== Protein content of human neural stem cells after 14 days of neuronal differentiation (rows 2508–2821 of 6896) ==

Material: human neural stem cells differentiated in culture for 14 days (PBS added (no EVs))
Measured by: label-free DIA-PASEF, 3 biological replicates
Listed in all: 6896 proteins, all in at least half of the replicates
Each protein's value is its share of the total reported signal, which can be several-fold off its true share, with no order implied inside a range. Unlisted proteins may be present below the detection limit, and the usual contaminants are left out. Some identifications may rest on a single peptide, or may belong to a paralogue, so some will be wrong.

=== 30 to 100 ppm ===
ACOT8 (Acyl-coenzyme A thioesterase 8); ADGRL3 (Adhesion G protein-coupled receptor L3); AGA (N(4)-(beta-N-acetylglucosaminyl)-L-asparaginase); AGO2 (Protein argonaute-2); AK4 (Adenylate kinase 4, mitochondrial); AKAP8L (A-kinase anchor protein 8-like); AKR1C2 (Aldo-keto reductase family 1 member C2); ALG5 (Dolichyl-phosphate beta-glucosyltransferase); ALKBH5 (RNA demethylase ALKBH5); ANTXR2 (Anthrax toxin receptor 2); AP1S1 (AP-1 complex subunit sigma-1A); AP2S1 (AP-2 complex subunit sigma); APPL1 (DCC-interacting protein 13-alpha); ARFIP1 (Arfaptin-1); ARHGAP35 (Rho GTPase-activating protein 35); ARL2BP (ADP-ribosylation factor-like protein 2-binding protein); ARMC10 (Armadillo repeat-containing protein 10); ARPIN (Arpin).
ARSA (Arylsulfatase A); ASH2L (Set1/Ash2 histone methyltransferase complex subunit ASH2); ATP13A1 (Endoplasmic reticulum transmembrane helix translocase); ATP1B2 (Sodium/potassium-transporting ATPase subunit beta-2); ATP6AP1 (V-type proton ATPase subunit S1); ATP6AP2 (Renin receptor); ATRX (Transcriptional regulator ATRX); ATXN2 (Ataxin-2); BNIP1 (Vesicle transport protein SEC20); BPTF (Nucleosome-remodeling factor subunit BPTF); BRAF (Serine/threonine-protein kinase B-raf); BUD13 (BUD13 homolog); C2CD5 (C2 domain-containing protein 5); C8orf82 (UPF0598 protein C8orf82); CAMLG (Guided entry of tail-anchored proteins factor CAMLG); CBR1 (Carbonyl reductase [NADPH] 1); CCDC22 (Coiled-coil domain-containing protein 22); CDC42EP4 (Cdc42 effector protein 4).
CDK5RAP3 (CDK5 regulatory subunit-associated protein 3); CDKN2AIP (CDKN2A-interacting protein); CDS2 (Phosphatidate cytidylyltransferase 2); CENPV (Centromere protein V); CERS1 (Ceramide synthase 1); CERS6 (Ceramide synthase 6); CHL1 (Neural cell adhesion molecule L1-like protein); CHMP1B (Charged multivesicular body protein 1b); CHMP2A (Charged multivesicular body protein 2a); CHURC1 (Protein Churchill); CLGN (Calmegin); CLPB (Mitochondrial disaggregase); CLPX (ATP-dependent clpX-like chaperone, mitochondrial); CNOT2 (CCR4-NOT transcription complex subunit 2); CNOT3 (CCR4-NOT transcription complex subunit 3); COL6A1 (Collagen alpha-1(VI) chain); COPS5 (COP9 signalosome complex subunit 5); CORO2B (Coronin-2B).
CPE (Carboxypeptidase E); CPNE2 (Copine-2); CRTAP (Cartilage-associated protein); CSNK1D (Casein kinase I isoform delta); CSRP1 (Cysteine and glycine-rich protein 1); CTNND2 (Catenin delta-2); CTR9 (RNA polymerase-associated protein CTR9 homolog); CUL7 (Cullin-7); DBR1 (Lariat debranching enzyme); DCUN1D1 (DCN1-like protein 1); DDA1 (DET1- and DDB1-associated protein 1); DERL1 (Derlin-1); DGUOK (Deoxyguanosine kinase, mitochondrial); DHODH (Dihydroorotate dehydrogenase (quinone), mitochondrial); DHX30 (ATP-dependent RNA helicase DHX30); DHX36 (ATP-dependent DNA/RNA helicase DHX36); DNAJB2 (DnaJ homolog subfamily B member 2); DNAJC19 (Mitochondrial import inner membrane translocase subunit TIM14).
DNAJC6 (Auxilin); DNAJC9 (DnaJ homolog subfamily C member 9); DNASE2 (Deoxyribonuclease-2-alpha); EDIL3 (EGF-like repeat and discoidin I-like domain-containing protein 3); EIF4ENIF1 (Eukaryotic translation initiation factor 4E transporter); EIF4G3 (Eukaryotic translation initiation factor 4 gamma 3); ELOVL5 (Very long chain fatty acid elongase 5); EMC2 (ER membrane protein complex subunit 2); EMC6 (ER membrane protein complex subunit 6); EPB41L3 (Band 4.1-like protein 3); ERAP1 (Endoplasmic reticulum aminopeptidase 1); ERGIC3 (Endoplasmic reticulum-Golgi intermediate compartment protein 3); ERLEC1 (Endoplasmic reticulum lectin 1); EVL (Ena/VASP-like protein); EXOC1 (Exocyst complex component 1); EXOC8 (Exocyst complex component 8); EXOSC8 (Exosome complex component RRP43); EXTL3 (Exostosin-like 3).
FAM171A2 (Protein FAM171A2); FARSA (Phenylalanine--tRNA ligase alpha subunit); FHIP2A (FHF complex subunit HOOK interacting protein 2A); FIBP (Acidic fibroblast growth factor intracellular-binding protein); FKBP5 (Peptidyl-prolyl cis-trans isomerase FKBP5); FNDC3A (Fibronectin type-III domain-containing protein 3A); FSD1L (FSD1-like protein); FYTTD1 (UAP56-interacting factor); GABRA3 (Gamma-aminobutyric acid receptor subunit alpha-3); GALNT1 (Polypeptide N-acetylgalactosaminyltransferase 1); GATD1 (Glutamine amidotransferase-like class 1 domain-containing protein 1); GDPD1 (Lysophospholipase D GDPD1); GGPS1 (Geranylgeranyl pyrophosphate synthase); GHITM (Growth hormone-inducible transmembrane protein); GM2A (Ganglioside GM2 activator); GMEB2 (Glucocorticoid modulatory element-binding protein 2); GMIP (GEM-interacting protein); GNPAT (Dihydroxyacetone phosphate acyltransferase).
GOLGA2 (Golgin subfamily A member 2); GOLM1 (Golgi membrane protein 1); GPD2 (Glycerol-3-phosphate dehydrogenase, mitochondrial); GPX8 (Probable glutathione peroxidase 8); GRPEL1 (GrpE protein homolog 1, mitochondrial); GRSF1 (G-rich sequence factor 1); GTPBP4 (GTP-binding protein 4); HARS2 (Histidine--tRNA ligase, mitochondrial); HBS1L (HBS1-like protein); HCCS (Holocytochrome c-type synthase); HDHD2 (Haloacid dehalogenase-like hydrolase domain-containing protein 2); HGH1 (Protein HGH1 homolog); HIBADH (3-hydroxyisobutyrate dehydrogenase, mitochondrial); HINT3 (Adenosine 5'-monophosphoramidase HINT3); HK2 (Hexokinase-2); HOMER3 (Homer protein homolog 3); HTRA2 (Serine protease HTRA2, mitochondrial); IGSF3 (Immunoglobulin superfamily member 3).
IKBIP (Inhibitor of nuclear factor kappa-B kinase-interacting protein); ILVBL (2-hydroxyacyl-CoA lyase 2); IRF2BP1 (Interferon regulatory factor 2-binding protein 1); IRF2BPL (Probable E3 ubiquitin-protein ligase IRF2BPL); KIF5A (Kinesin heavy chain isoform 5A); LAMA1 (Laminin subunit alpha-1); LAS1L (Ribosomal biogenesis protein LAS1L); LEMD2 (LEM domain-containing protein 2); LIN28A (Protein lin-28 homolog A); LINGO1 (Leucine-rich repeat and immunoglobulin-like domain-containing nogo receptor-interacting protein 1); LRSAM1 (E3 ubiquitin-protein ligase LRSAM1); LSG1 (Large subunit GTPase 1 homolog); LYPLA2 (Acyl-protein thioesterase 2); M6PR (Cation-dependent mannose-6-phosphate receptor); MAB21L2 (Protein mab-21-like 2); MAP2K1 (Dual specificity mitogen-activated protein kinase kinase 1); MBOAT7 (Membrane-bound acylglycerophosphatidylinositol O-acyltransferase MBOAT7); MCAM (Cell surface glycoprotein MUC18).
MEAF6 (Chromatin modification-related protein MEAF6); MED17 (Mediator of RNA polymerase II transcription subunit 17); MEIS3P1/MEIS3P2/MEIS3 (Putative homeobox protein Meis3-like 1); METAP1 (Methionine aminopeptidase 1); METTL14 (N(6)-adenosine-methyltransferase non-catalytic subunit METTL14); MIA3 (Transport and Golgi organization protein 1 homolog); MINPP1 (Multiple inositol polyphosphate phosphatase 1); MKI67 (Proliferation marker protein Ki-67); MRE11 (Double-strand break repair protein MRE11); MRPL19 (Large ribosomal subunit protein bL19m); MRPL27 (Large ribosomal subunit protein bL27m); MRPS2 (Small ribosomal subunit protein uS2m); MRPS27 (Small ribosomal subunit protein mS27); MRPS31 (Small ribosomal subunit protein mS31); MRTO4 (mRNA turnover protein 4 homolog); MTARC1 (Mitochondrial amidoxime-reducing component 1); MTHFD1L (Monofunctional C1-tetrahydrofolate synthase, mitochondrial); MVB12B (Multivesicular body subunit 12B).
NAV1 (Neuron navigator 1); NCAPD2 (Condensin complex subunit 1); NCBP3 (Nuclear cap-binding protein subunit 3); NDUFA6 (NADH dehydrogenase [ubiquinone] 1 alpha subcomplex subunit 6); NELFE (Negative elongation factor E); NEMF (Ribosome quality control complex subunit NEMF); NGLY1 (Peptide-N(4)-(N-acetyl-beta-glucosaminyl)asparagine amidase); NHERF1 (Na(+)/H(+) exchange regulatory cofactor NHE-RF1); NIF3L1 (NIF3-like protein 1); NIT2 (Omega-amidase NIT2); NOC2L (Nucleolar complex protein 2 homolog); NUDCD2 (NudC domain-containing protein 2); NUP35 (Nucleoporin NUP35); NUP43 (Nucleoporin Nup43); NUP62 (Nuclear pore glycoprotein p62); OARD1 (ADP-ribose glycohydrolase OARD1); OS9 (Protein OS-9); PALLD (Palladin).
PANK4 (4'-phosphopantetheine phosphatase); PBXIP1 (Pre-B-cell leukemia transcription factor-interacting protein 1); PCYT2 (Ethanolamine-phosphate cytidylyltransferase); PDE4DIP (Myomegalin); PDXDC1 (Pyridoxal-dependent decarboxylase domain-containing protein 1); PEX5 (Peroxisomal targeting signal 1 receptor); PHF23 (PHD finger protein 23); PHLDB1 (Pleckstrin homology-like domain family B member 1); PICALM (Phosphatidylinositol-binding clathrin assembly protein); PIP4K2C (Phosphatidylinositol 5-phosphate 4-kinase type-2 gamma); PITHD1 (PITH domain-containing protein 1); PLOD3 (Multifunctional procollagen lysine hydroxylase and glycosyltransferase LH3); PLRG1 (Pleiotropic regulator 1); PLXNA3 (Plexin-A3); PLXNA4 (Plexin-A4); POLR1C (DNA-directed RNA polymerases I and III subunit RPAC1); POLR2C (DNA-directed RNA polymerase II subunit RPB3); POLR2G (DNA-directed RNA polymerase II subunit RPB7).
POU2F2 (POU domain, class 2, transcription factor 2); PPIL3 (Peptidyl-prolyl cis-trans isomerase-like 3); PPIP5K2 (Inositol hexakisphosphate and diphosphoinositol-pentakisphosphate kinase 2); PPM1A (Protein phosphatase 1A); PPP6C (Serine/threonine-protein phosphatase 6 catalytic subunit); PREX1 (Phosphatidylinositol 3,4,5-trisphosphate-dependent Rac exchanger 1 protein); PSME3IP1 (PSME3-interacting protein); PTGR2 (Prostaglandin reductase 2); PTPRF (Receptor-type tyrosine-protein phosphatase F); RAB13 (Ras-related protein Rab-13); RAB33B (Ras-related protein Rab-33B); RAB4B (Ras-related protein Rab-4B); RABEP1 (Rab GTPase-binding effector protein 1); RABGGTB (Geranylgeranyl transferase type-2 subunit beta); RABL3 (Rab-like protein 3); RAD50 (DNA repair protein RAD50); RALGAPB (Ral GTPase-activating protein subunit beta); RBM3 (RNA-binding protein 3).
RBM7 (RNA-binding protein 7); RCOR2 (REST corepressor 2); RHOC (Rho-related GTP-binding protein RhoC); RIMS3 (Regulating synaptic membrane exocytosis protein 3); RNF2 (E3 ubiquitin-protein ligase RING2); RNF40 (E3 ubiquitin-protein ligase BRE1B); ROBO2 (Roundabout homolog 2); RSF1 (Remodeling and spacing factor 1); S100A13 (Protein S100-A13); SAR1B (Small COPII coat GTPase SAR1B); SCML2 (Sex comb on midleg-like protein 2); SEC61A2 (Protein transport protein Sec61 subunit alpha isoform 2); SETMAR (Histone-lysine N-methyltransferase SETMAR); SEZ6L2 (Seizure 6-like protein 2); SHPK (Sedoheptulokinase); SHTN1 (Shootin-1); SIRT2 (NAD-dependent protein deacetylase sirtuin-2); SLC1A3 (Excitatory amino acid transporter 1).
SLC27A1 (Long-chain fatty acid transport protein 1); SLC37A4 (Glucose-6-phosphate exchanger SLC37A4); SLTM (SAFB-like transcription modulator); SMIM20 (Small integral membrane protein 20); SNX17 (Sorting nexin-17); SPAG7 (Sperm-associated antigen 7); SPARC (SPARC); SPAST (Spastin); SPTLC1 (Serine palmitoyltransferase 1); STAT1 (Signal transducer and activator of transcription 1-alpha/beta); STAT5B (Signal transducer and activator of transcription 5B); STRN3 (Striatin-3); STRN4 (Striatin-4); STUB1 (E3 ubiquitin-protein ligase CHIP); STX6 (Syntaxin-6); SUOX (Sulfite oxidase, mitochondrial); SVIP (Small VCP/p97-interacting protein); SYN1 (Synapsin-1).
SYNE2 (Nesprin-2); SYNGR1 (Synaptogyrin-1); SYNJ1 (Synaptojanin-1); SYNJ2BP (Synaptojanin-2-binding protein); TACC2 (Transforming acidic coiled-coil-containing protein 2); TACO1 (Translational activator of cytochrome c oxidase 1); TARBP2 (RISC-loading complex subunit TARBP2); TBC1D13 (TBC1 domain family member 13); TBC1D15 (TBC1 domain family member 15); TBC1D17 (TBC1 domain family member 17); TBPL1 (TATA box-binding protein-like 1); TEX10 (Testis-expressed protein 10); TFIP11 (Tuftelin-interacting protein 11); THOC5 (THO complex subunit 5); THOP1 (Thimet oligopeptidase); THY1 (Thy-1 membrane glycoprotein); TIMM17B (Mitochondrial import inner membrane translocase subunit Tim17-B); TIMM9 (Mitochondrial import inner membrane translocase subunit Tim9).
TJP1 (Tight junction protein 1); TLE5 (TLE family member 5); TMCO1 (Calcium load-activated calcium channel); TMEM160 (Transmembrane protein 160); TMEM192 (Transmembrane protein 192); TMEM258 (Dolichyl-diphosphooligosaccharide--protein glycosyltransferase subunit TMEM258); TMEM30A (Cell cycle control protein 50A); TOM1 (Target of Myb1 membrane trafficking protein); TOX4 (TOX high mobility group box family member 4); TPP1 (Tripeptidyl-peptidase 1); TPPP3 (Tubulin polymerization-promoting protein family member 3); TRIM71 (E3 ubiquitin-protein ligase TRIM71); TRMT5 (tRNA (guanine(37)-N(1))-methyltransferase); TUT4 (Terminal uridylyltransferase 4); TWF2 (Twinfilin-2); UBE2H (Ubiquitin-conjugating enzyme E2 H); UBL4A (Ubiquitin-like protein 4A); UNC119B (Protein unc-119 homolog B).
UQCR10 (Cytochrome b-c1 complex subunit 9); UROD (Uroporphyrinogen decarboxylase); VPS16 (Vacuolar protein sorting-associated protein 16 homolog); VPS33A (Vacuolar protein sorting-associated protein 33A); VPS33B (Vacuolar protein sorting-associated protein 33B); VPS36 (Vacuolar protein-sorting-associated protein 36); VPS51 (Vacuolar protein sorting-associated protein 51 homolog); WASL (Actin nucleation-promoting factor WASL); WDR26 (WD repeat-containing protein 26); WDR33 (pre-mRNA 3' end processing protein WDR33); WDR37 (WD repeat-containing protein 37); WDR44 (WD repeat-containing protein 44); WTAP (Pre-mRNA-splicing regulator WTAP); XPOT (Exportin-T); YIPF5 (Protein YIPF5); YTHDC1 (YTH domain-containing protein 1); ZC3H7B (Zinc finger CCCH domain-containing protein 7B); ZFHX4 (Zinc finger homeobox protein 4).
ZMIZ1 (Zinc finger MIZ domain-containing protein 1); ZMYM3 (Zinc finger MYM-type protein 3); ZNF219 (Zinc finger protein 219); ZNF346 (Zinc finger protein 346); ZNF462 (Zinc finger protein 462); ZNF521 (Zinc finger protein 521); ZNF618 (Zinc finger protein 618); ZNF706 (Zinc finger protein 706).